**Metabolites in mouse placenta after vehicle gavage during pregnancy (positive-ion LC-MS)**

Pregnant mice were dosed daily by oral gavage with corn oil, the vehicle for the plasticizer di(2-ethylhexyl) phthalate (DEHP), from gestation day 0.5 to 13.5. Placentas were removed after the final dose, snap-frozen and profiled by untargeted metabolomics. This page covers the vehicle-control placentas measured in positive ion mode, which captures amino acids, acylcarnitines, choline lipids and sterols well.

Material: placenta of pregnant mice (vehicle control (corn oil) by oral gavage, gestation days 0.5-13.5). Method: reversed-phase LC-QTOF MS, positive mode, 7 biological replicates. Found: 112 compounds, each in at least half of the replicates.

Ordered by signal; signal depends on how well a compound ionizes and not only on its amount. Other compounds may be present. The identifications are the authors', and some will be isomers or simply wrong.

1. Isoleucine
2. LPC 16:0
3. Hypoxanthine
4. Nicotinamide
5. PC 16:0_18:0
6. Inosine
7. Tyrosine; detected in 6 of 7
8. Butyrylcarnitine (tentative)
9. Tryptophan
10. Xanthine
11. Acetylcarnitine; detected in 6 of 7
12. Pantothenic acid
13. CAR 3:0 (tentative)
14. Guanosine
15. 1-Methylxanthine
16. Methionine
17. Isobutyrylcarnitine (tentative)
18. Hexanoylcarnitine (tentative)
19. Valine
20. LPE 18:0
21. Kynurenine
22. Spermidine
23. Isovalerylcarnitine (tentative)
24. MG 18:1
25. Glutathione disulfide
26. Protoporphyrin IX; detected in 6 of 7
27. Pyroglutamic acid; detected in 6 of 7
28. Uridine
29. CAR 12:0;O (tentative)
30. N-Acetylmethionine
31. 4-Hydroxyproline; detected in 6 of 7
32. Cholesterol
33. Raffinose
34. LPC 20:0; detected in 6 of 7
35. Uric acid; detected in 5 of 7
36. Choline
37. Oleamide
38. N-Acetylserine; detected in 6 of 7
39. Cystine; detected in 4 of 7
40. Cysteic acid
41. Desmosterol
42. AMP; detected in 6 of 7
43. Progesterone
44. Spermine
45. Carnitine; detected in 6 of 7
46. Oleic acid; detected in 5 of 7
47. 5'-Methylthioadenosine
48. CAR 12:1 (tentative)
49. Deoxyuridine
50. UDP-N-acetylgalactosamine
51. Riboflavin
52. Stachyose; detected in 6 of 7
53. Ophthalmic acid; detected in 6 of 7
54. Gluconic acid
55. Thymidine
56. Hippuric acid
57. dUMP
58. MG 14:0
59. Lysine
60. Indole-3-acetaldehyde
61. Taurocholic acid
62. Vitamin B12
63. Ursodiol
64. Uracil; detected in 6 of 7
65. Aspartic acid; detected in 4 of 7
66. Pregnenolone
67. Guanine; detected in 4 of 7
68. IMP; detected in 6 of 7
69. Sucrose; detected in 4 of 7
70. Taurine
71. 5-Hydroxytryptophan
72. Deoxyinosine
73. Sphingosine; detected in 6 of 7
74. Decenoylcarnitine (tentative); detected in 6 of 7
75. Thymine
76. 5-Hydroxyindoleacetic acid
77. 3-(4-Hydroxyphenyl)lactic acid; detected in 6 of 7
78. GMP; detected in 6 of 7
79. N-Acetylleucine
80. Glycolithocholic acid; detected in 4 of 7
81. Estrone
82. 3-Hydroxybenzaldehyde
83. CAR 20:0 (tentative); detected in 4 of 7
84. UMP; detected in 6 of 7
85. Asparagine; detected in 4 of 7
86. Phosphocholine; detected in 4 of 7
87. Glycerophosphocholine; detected in 5 of 7
88. Kynurenic acid; detected in 6 of 7
89. Citrulline; detected in 6 of 7
90. N-Oleoylglycine; detected in 5 of 7
91. Phosphoethanolamine; detected in 5 of 7
92. Histidine; detected in 5 of 7
93. N-Acetylphenylalanine
94. Taurochenodeoxycholic acid; detected in 5 of 7
95. N-Acetyltryptophan; detected in 6 of 7
96. Selenomethionine; detected in 6 of 7
97. S-Adenosylhomocysteine; detected in 4 of 7
98. 5-Methyltetrahydrofolic acid; detected in 5 of 7
99. Nonanoic acid; detected in 6 of 7
100. Pyridoxal phosphate; detected in 5 of 7
101. N-Acetylglutamic acid; detected in 5 of 7
102. Threonine; detected in 5 of 7
103. Tryptophanamide
104. Biotin; detected in 4 of 7
105. gamma-Linolenic acid; detected in 5 of 7
106. NAD+; detected in 5 of 7
107. 3-Hydroxykynurenine; detected in 4 of 7
108. Acetylcholine; detected in 5 of 7
109. Arginine; detected in 5 of 7
110. Adipic acid; detected in 4 of 7
111. alpha-Tocopherol; detected in 4 of 7
112. Homoserine; detected in 4 of 7

Amino acids, lysophosphatidylcholine LPC 16:0 and short-chain acylcarnitines such as acetyl- and butyrylcarnitine are prominent, reflecting active amino acid handling and fatty acid oxidation in placental tissue. The steroids progesterone, pregnenolone and estrone were detected; the mouse placenta makes some progesterone, but it lacks aromatase and makes no estrogens, which come from the maternal ovaries. Because the placenta holds maternal blood, part of the signal may be of circulating origin.